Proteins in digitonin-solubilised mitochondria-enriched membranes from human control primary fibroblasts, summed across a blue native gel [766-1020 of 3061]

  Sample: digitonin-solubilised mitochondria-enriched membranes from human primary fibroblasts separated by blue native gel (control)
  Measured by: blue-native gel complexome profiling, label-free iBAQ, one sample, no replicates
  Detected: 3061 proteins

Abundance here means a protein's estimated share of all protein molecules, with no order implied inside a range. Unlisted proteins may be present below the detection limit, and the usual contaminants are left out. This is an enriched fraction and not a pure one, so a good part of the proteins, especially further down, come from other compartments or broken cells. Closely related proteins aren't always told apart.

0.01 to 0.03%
3-ketoacyl-CoA thiolase, peroxisomal (ACAA1); Complex I assembly factor ACAD9, mitochondrial (ACAD9); Golgi resident protein GCP60 (ACBD3); Alpha-centractin (ACTR1A); Aldo-keto reductase family 1 member B1 (AKR1B1); Methylmalonate-semialdehyde/malonate-semialdehyde dehydrogenase [acylating], mitochondrial (ALDH6A1); AP-2 complex subunit mu (AP2M1); Apolipoprotein L2 (APOL2); ADP-ribosylation factor 5 (ARF5); Rho GTPase-activating protein 1 (ARHGAP1); Armadillo repeat-containing X-linked protein 3 (ARMCX3); ATPase family AAA domain-containing protein 3A (ATAD3A); Sodium/potassium-transporting ATPase subunit beta-1 (ATP1B1); V-type proton ATPase subunit G 1 (ATP6V1G1); Apoptosis regulator BAX (BAX); BRI3-binding protein (BRI3BP); UPF0669 protein C6orf120 (C6orf120); Caprin-1 (CAPRIN1); Caveolae-associated protein 3 (CAVIN3); Carbonyl reductase [NADPH] 1 (CBR1); PAT complex subunit CCDC47 (CCDC47); Phosphatidate cytidylyltransferase 2 (CDS2); CDGSH iron-sulfur domain-containing protein 1 (CISD1); Chloride channel CLIC-like protein 1 (CLCC1); Claudin-11 (CLDN11).
Clathrin light chain B (CLTB); COX assembly mitochondrial protein homolog (CMC1); UMP-CMP kinase (CMPK1); 2',3'-cyclic-nucleotide 3'-phosphodiesterase (CNP); Protein canopy homolog 2 (CNPY2); Bifunctional coenzyme A synthase (COASY); Collagen alpha-1(XII) chain (COL12A1); Cytochrome c oxidase assembly protein COX20, mitochondrial (COX20); Cytochrome c oxidase subunit 7A2-like, mitochondrial (COX7A2L); Copine-3 (CPNE3); Carnitine O-palmitoyltransferase 1, liver isoform (CPT1A); Catenin alpha-1 (CTNNA1); Src substrate cortactin (CTTN); Disabled homolog 2 (DAB2); Small ribosomal subunit protein mS29 (DAP3); Dynactin subunit 2 (DCTN2); N(G),N(G)-dimethylarginine dimethylaminohydrolase 1 (DDAH1); Putative hydrolase DDAH2 (DDAH2); DDRGK domain-containing protein 1 (DDRGK1); Density-regulated protein (DENR); Delta(24)-sterol reductase (DHCR24); DnaJ homolog subfamily B member 11 (DNAJB11); DnaJ homolog subfamily C member 3 (DNAJC3); DnaJ homolog subfamily C member 5 (DNAJC5); Thymidylate kinase (DTYMK).
Deoxyuridine 5'-triphosphate nucleotidohydrolase, mitochondrial (DUT); Dynein light chain 1, cytoplasmic (DYNLL1); Elongation factor 1-beta (EEF1B2); EH domain-containing protein 3 (EHD3); Eukaryotic translation initiation factor 2 subunit 3 (EIF2S3/EIF2S3B); Eukaryotic translation initiation factor 4H (EIF4H); Elongin-B (ELOB); Very long chain fatty acid elongase 1 (ELOVL1); ER membrane protein complex subunit 2 (EMC2); Endoplasmic reticulum membrane protein complex subunit 7 (EMC7); Ectonucleotide pyrophosphatase/phosphodiesterase family member 1 (ENPP1); Band 4.1-like protein 3 (EPB41L3); FAS-associated factor 2 (FAF2); Fatty acid synthase (FASN); Fermitin family homolog 2 (FERMT2); Peptidyl-prolyl cis-trans isomerase FKBP7 (FKBP7); Follistatin-related protein 1 (FSTL1); Large ribosomal subunit protein mL64 (GADD45GIP1); Lactoylglutathione lyase (GLO1); Glyoxylate reductase/hydroxypyruvate reductase (GRHPR); Histone H2A type 1-J (H2AC14/H2AC12/H2AJ/…); GDH/6PGL endoplasmic bifunctional protein (H6PD); Hepatocyte growth factor-regulated tyrosine kinase substrate (HGS); High mobility group protein HMG-I/HMG-Y (HMGA1); High mobility group protein B2 (HMGB2).
Heme oxygenase 2 (HMOX2); Heterogeneous nuclear ribonucleoproteins A2/B1 (HNRNPA2B1); Peroxisomal multifunctional enzyme type 2 (HSD17B4); Hydroxysteroid dehydrogenase-like protein 2 (HSDL2); Heat shock 70 kDa protein 4 (HSPA4); Inosine-5'-monophosphate dehydrogenase 2 (IMPDH2); Integrin alpha-2 (ITGA2); Lysine--tRNA ligase (KARS1); ER lumen protein-retaining receptor 1 (KDELR1); Lysosome-associated membrane glycoprotein 2 (LAMP2); Cytosol aminopeptidase (LAP3); Protein-lysine 6-oxidase (LOX); Complex III assembly factor LYRM7 (LYRM7); Mesencephalic astrocyte-derived neurotrophic factor (MANF); Microtubule-associated protein 4 (MAP4); Mitogen-activated protein kinase 1 (MAPK1); Microtubule-associated protein RP/EB family member 1 (MAPRE1); Mitochondrial antiviral-signaling protein (MAVS); ER membrane protein complex subunit 5 (MMGT1); Large ribosomal subunit protein uL18m (MRPL18); Large ribosomal subunit protein uL2m (MRPL2); Large ribosomal subunit protein bL20m (MRPL20); Large ribosomal subunit protein bL27m (MRPL27); Large ribosomal subunit protein bL32m (MRPL32); Large ribosomal subunit protein mL39 (MRPL39).
Large ribosomal subunit protein mL45 (MRPL45); Large ribosomal subunit protein mL63 (MRPL57); Small ribosomal subunit protein uS12m (MRPS12); Small ribosomal subunit protein uS14m (MRPS14); Small ribosomal subunit protein uS17m (MRPS17); Small ribosomal subunit protein mS23 (MRPS23); Small ribosomal subunit protein mS27 (MRPS27); Large ribosomal subunit protein mL65 (MRPS30); Small ribosomal subunit protein mS33 (MRPS33); Small ribosomal subunit protein mS34 (MRPS34); Small ribosomal subunit protein uS7m (MRPS7); Cytochrome b (MT-CYB); NADH-ubiquinone oxidoreductase chain 5 (MT-ND5); Major vault protein (MVP); Acyl carrier protein, mitochondrial (NDUFAB1); NADH dehydrogenase [ubiquinone] 1 beta subcomplex subunit 7 (NDUFB7); NADH dehydrogenase [ubiquinone] iron-sulfur protein 7, mitochondrial (NDUFS7); Puromycin-sensitive aminopeptidase (NPEPPS); Nucleophosmin (NPM1); Nucleobindin-2 (NUCB2); Nuclear transport factor 2 (NUTF2); OCIA domain-containing protein 1 (OCIAD1); ORM1-like protein 3 (ORMDL3); Proliferation-associated protein 2G4 (PA2G4); Propionyl-CoA carboxylase beta chain, mitochondrial (PCCB).
Procollagen C-endopeptidase enhancer 1 (PCOLCE); Programmed cell death 6-interacting protein (PDCD6IP); PDZ and LIM domain protein 1 (PDLIM1); Peroxisomal membrane protein 11B (PEX11B); Peroxisomal membrane protein PEX14 (PEX14); D-3-phosphoglycerate dehydrogenase (PHGDH); Phosphatidylinositol-binding clathrin assembly protein (PICALM); GPI-anchor transamidase component PIGS (PIGS); Multifunctional procollagen lysine hydroxylase and glycosyltransferase LH3 (PLOD3); Phospholipid phosphatase 1 (PLPP1); Protein O-glucosyltransferase 3 (POGLUT3); Polymerase delta-interacting protein 2 (POLDIP2); Serum paraoxonase/arylesterase 2 (PON2); NADPH--cytochrome P450 reductase (POR); Serine/threonine-protein phosphatase 2A 65 kDa regulatory subunit A alpha isoform (PPP2R1A); Protein kinase C alpha type (PRKCA); Phosphoserine aminotransferase (PSAT1); Proteasome subunit alpha type-1 (PSMA1); Proteasome subunit beta type-2 (PSMB2); Proteasome subunit beta type-6 (PSMB6); 26S proteasome regulatory subunit 4 (PSMC1); 26S proteasome regulatory subunit 6B (PSMC4); 26S proteasome regulatory subunit 8 (PSMC5); 26S proteasome non-ATPase regulatory subunit 11 (PSMD11); 26S proteasome non-ATPase regulatory subunit 7 (PSMD7).
Proteasome activator complex subunit 1 (PSME1); Polypyrimidine tract-binding protein 1 (PTBP1); Prostaglandin E synthase 2 (PTGES2); Prostaglandin G/H synthase 1 (PTGS1); Inactive tyrosine-protein kinase 7 (PTK7); Pyrroline-5-carboxylate reductase 2 (PYCR2); Glycogen phosphorylase, brain form (PYGB); Ras-related protein Rab-1A (RAB1A); Ran-specific GTPase-activating protein (RANBP1); Ras-related protein Rap-2c (RAP2C); RNA-binding protein 3 (RBM3); Reticulocalbin-2 (RCN2); Regulator of microtubule dynamics protein 1 (RMDN1); Large ribosomal subunit protein eL43 (RPL37A); Ribosomal protein eS27-like (RPS27L); RuvB-like 1 (RUVBL1); RuvB-like 2 (RUVBL2); Protein S100-A8 (S100A8); Protein S100-A9 (S100A9); Sorting and assembly machinery component 50 homolog (SAMM50); Secretory carrier-associated membrane protein 4 (SCAMP4); Lysosome membrane protein 2 (SCARB2); Succinate dehydrogenase [ubiquinone] cytochrome b small subunit, mitochondrial (SDHD); Protein sel-1 homolog 1 (SEL1L); S-phase kinase-associated protein 1 (SKP1).
Zinc transporter 7 (SLC30A7); SLC35A4 upstream open reading frame protein (SLC35A4); Adenosine 3'-phospho 5'-phosphosulfate transporter 1 (SLC35B2); SPRY domain-containing protein 4 (SPRYD4); Signal transducer and activator of transcription 1-alpha/beta (STAT1); Serine-threonine kinase receptor-associated protein (STRAP); Activated RNA polymerase II transcriptional coactivator p15 (SUB1); Heterogeneous nuclear ribonucleoprotein Q (SYNCRIP); Transaldolase (TALDO1); Tapasin (TAPBP); Tax1-binding protein 3 (TAX1BP3); V-type proton ATPase 116 kDa subunit a 3 (TCIRG1); Transferrin receptor protein 1 (TFRC); Putative divalent cation/proton antiporter TMEM165 (TMEM165); Tropomyosin alpha-1 chain (TPM1); Elongation factor Ts, mitochondrial (TSFM); Thiosulfate sulfurtransferase (TST); Thioredoxin domain-containing protein 17 (TXNDC17); Thioredoxin reductase 1, cytoplasmic (TXNRD1); Ubiquitin-conjugating enzyme E2 H (UBE2H); Ubiquitin-conjugating enzyme E2 variant 1 (UBE2V1); Ubiquitin carboxyl-terminal hydrolase isozyme L1 (UCHL1); UDP-glucose 6-dehydrogenase (UGDH); Cytochrome b-c1 complex subunit 6, mitochondrial (UQCRH); Vitamin K epoxide reductase complex subunit 1-like protein 1 (VKORC1L1).
Vacuolar protein sorting-associated protein 26A (VPS26A); X-ray repair cross-complementing protein 6 (XRCC6).

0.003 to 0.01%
Alkyldihydroxyacetonephosphate synthase, peroxisomal (AGPS); Axin interactor, dorsalization-associated protein (AIDA); Acidic leucine-rich nuclear phosphoprotein 32 family member B (ANP32B); Annexin A7 (ANXA7); Coatomer subunit delta (ARCN1); V-type proton ATPase catalytic subunit A (ATP6V1A); Calcium homeostasis modulator protein 2 (CALHM2); Contactin-associated protein 1 (CNTNAP1); Coatomer subunit alpha (COPA); Coatomer subunit beta' (COPB2).
Coatomer subunit gamma-1 (COPG1); Protein CutA (CUTA); Aspartate--tRNA ligase, cytoplasmic (DARS1); Dihydropyrimidinase-related protein 3 (DPYSL3); Endoplasmic reticulum-Golgi intermediate compartment protein 3 (ERGIC3); Rab GDP dissociation inhibitor alpha (GDI1); Glia maturation factor beta (GMFB); Heat shock protein beta-7 (HSPB7); Isochorismatase domain-containing protein 2 (ISOC2); Integrin alpha-5 (ITGA5).
Lipase maturation factor 2 (LMF2); Lysozyme C (LYZ); Alternative protein MKKS (MKKS); Methylmalonyl-CoA mutase, mitochondrial (MMUT); Large ribosomal subunit protein bL17m (MRPL17); Large ribosomal subunit protein mL40 (MRPL40); Small ribosomal subunit protein mS40 (MRPS18B); Small ribosomal subunit protein mS22 (MRPS22); Protein NipSnap homolog 1 (NIPSNAP1); Neuropilin-1 (NRP1).
Protein-L-isoaspartate(D-aspartate) O-methyltransferase (PCMT1); 6-phosphogluconate dehydrogenase, decarboxylating (PGD); Polycystin-2 (PKD2); Plectin (PLEC); GDP-fucose protein O-fucosyltransferase 1 (POFUT1); 26S proteasome regulatory subunit 6A (PSMC3); 26S proteasome regulatory subunit 10B (PSMC6); 26S proteasome non-ATPase regulatory subunit 2 (PSMD2); Arginine--tRNA ligase, cytoplasmic (RARS1); Regulator of microtubule dynamics protein 3 (RMDN3).
Ribosome maturation protein SBDS (SBDS); Selenoprotein F (SELENOF); Tyrosine-protein phosphatase non-receptor type substrate 1 (SIRPA/SIRPB1); Putative protein FAM10A4 (ST13P4/ST13/ST13P5); Synaptojanin-2-binding protein (SYNJ2BP); Synaptophysin like 1 (SYPL1); Tubulin-specific chaperone A (TBCA); Trans-Golgi network integral membrane protein 2 (TGOLN2); Transmembrane emp24 domain-containing protein 5 (TMED5); Thyroid receptor-interacting protein 11 (TRIP11).
Transient receptor potential cation channel subfamily V member 2 (TRPV2); Twinfilin-1 (TWF1); Protein YIF1B (YIF1B).